**Os01g0172800 protein (Os01g0172800) in Oryza sativa**

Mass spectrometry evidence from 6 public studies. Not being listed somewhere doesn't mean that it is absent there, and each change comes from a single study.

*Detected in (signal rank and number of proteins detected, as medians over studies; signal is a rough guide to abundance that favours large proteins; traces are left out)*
* shoot [no. 1300 of 4300 (1 study)]
* shoot (Oryza sativa with Rhizoctonia solani) [no. 1400 of 4300 (1 study)]
* leaf [no. 2600 of 7700 (4 studies, 2100 to 4800)]

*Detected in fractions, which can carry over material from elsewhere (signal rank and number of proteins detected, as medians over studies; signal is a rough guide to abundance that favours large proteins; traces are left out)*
* shoot, extracellular vesicles (Oryza sativa with Rhizoctonia solani) [no. 960 of 3300 (1 study)]

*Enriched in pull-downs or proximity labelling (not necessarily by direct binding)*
* pull-down from GPX1-overexpressing line vs wild type — pull-downs from native extracts of 2-week-old rice seedlings — 4× (n=3)

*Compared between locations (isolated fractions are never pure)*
* seed vs leaf — Oryza sativa — 3.9× lower (n=3)